**Rattus norvegicus Kras – GTPase KRas**

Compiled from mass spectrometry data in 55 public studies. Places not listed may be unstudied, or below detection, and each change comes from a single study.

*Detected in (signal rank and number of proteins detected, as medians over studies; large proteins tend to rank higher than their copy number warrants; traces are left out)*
* blood; #170 of 1400 (1 study)
* cerebral cortex; #360 of 3900 (1 study)
* lung; #770 of 5100 (3 studies, 680 to 1000)
* bone marrow mesenchymal stromal cells; #980 of 7300 (1 study)
* glomerulus; #1100 of 6200 (1 study)
* urine; #670 of 1900 (1 study)
* INS-1E cells; #1600 of 10000 (1 study)
* brain; #930 of 3200 (7 studies, 520 to 1700)
* frontal cortex; #1300 of 5800 (2 studies, 660 to 2000)
* kidney; #1200 of 5100 (5 studies, 860 to 3500)
* spinal cord; #1400 of 6200 (3 studies, 760 to 2000)
* medial prefrontal cortex; #1200 of 4500 (1 study)
* kidney tubules; #1500 of 5900 (1 study)
* hippocampus; #1400 of 4400 (7 studies, 800 to 3400)
* INS-1 cells; #1500 of 5000 (1 study)
* skeletal muscle; #1400 of 3400 (1 study)
* medial amygdala; #1600 of 4500 (1 study)
* biotube graft; #940 of 1600 (1 study)
* neocortex; #1400 of 3300 (1 study)
* cortical neurons; #1800 of 4700 (1 study)
* trigeminal ganglion; #2000 of 4800 (1 study)
* oligodendrocyte precursor cells; #1700 of 3400 (1 study)
* liver; #2000 of 4300 (4 studies, 1600 to 3600)
* testis; #2000 of 4400 (2 studies, 2000 to 2100)
* heart primordium; #2600 of 7200 (1 study)
* lateral septum; #2100 of 3800 (1 study)
* primitive heart tube; #2900 of 7100 (1 study)
* atrial cardiomyocytes; #2600 of 4400 (1 study)
* cardiomyocytes; #2700 of 4700 (2 studies, 1900 to 3600)
* heart left ventricle; #2600 of 3900 (1 study)
* heart; #2900 of 4600 (5 studies, 1600 to 3100)
* nucleus accumbens; #3300 of 5900 (2 studies, 1800 to 4800)
* cultured neuronal cells; #3400 of 6300 (1 study)
* NR8383 cells; #3400 of 6000 (1 study)
* neurointermediate lobe of pituitary; #4000 of 7400 (2 studies, 4000 to 4100)
* left ventricle; #3600 of 5400 (1 study)
* left atrium; #3800 of 5600 (1 study)
* right atrium; #3800 of 5700 (1 study)

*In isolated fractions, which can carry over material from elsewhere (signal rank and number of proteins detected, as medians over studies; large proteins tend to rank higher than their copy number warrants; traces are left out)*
* brain, synaptic vesicles; #260 of 2300 (2 studies, 160 to 360)
* INS-1E cells, membranes; #1400 of 9300 (1 study)
* L6 myoblasts, membranes; #1400 of 6200 (1 study)
* frontal cortex, synaptosomes; #1500 of 6700 (1 study)
* INS-1E cells, nucleus; #1900 of 9300 (1 study)

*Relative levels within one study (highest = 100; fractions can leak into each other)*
* brain 100, lung 62, kidney 37, spleen 15, down to testis 8
* lung 100, kidney 64, skeletal muscle 47, testis 29
* fractions of INS-1E cells: membranes 100, whole 89, nucleus 82, cytoplasm 8

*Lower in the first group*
* membrane-enriched fraction of rat L6 myoblast cell line differentiated into myotubes | 3 days of differentiation vs undifferentiated myoblasts | 1.5× (n=3)
* membrane-enriched fraction of rat L6 myoblast cell line differentiated into myotubes | 7-day myotubes vs undifferentiated myoblasts | 1.6× (n=3)

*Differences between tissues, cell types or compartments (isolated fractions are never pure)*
* Rattus norvegicus brain | synaptic vesicle fraction vs synaptosome fraction | 2.7× higher (n=3)
* Rattus norvegicus INS-1E cells | cytoplasm vs total lysate | 18× lower (n=3)
* Rattus norvegicus | liver vs brain | 10× lower (n=8, technical repeats)
* Rattus norvegicus | testis vs kidney | 2.1× lower (n=4)